Title: rnfB, Ion-translocating oxidoreductase complex subunit B in Clostridioides difficile

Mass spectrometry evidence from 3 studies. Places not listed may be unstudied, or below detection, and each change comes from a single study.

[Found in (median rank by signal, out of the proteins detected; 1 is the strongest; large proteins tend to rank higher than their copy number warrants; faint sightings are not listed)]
spores: rank 97 of 1100 (1 study)
cultured cells (Clostridioides difficile with Agathobacter rectalis): rank 180 of 1700 (1 study)
cultured cells: rank 290 of 1500 (2 studies, 150 to 430)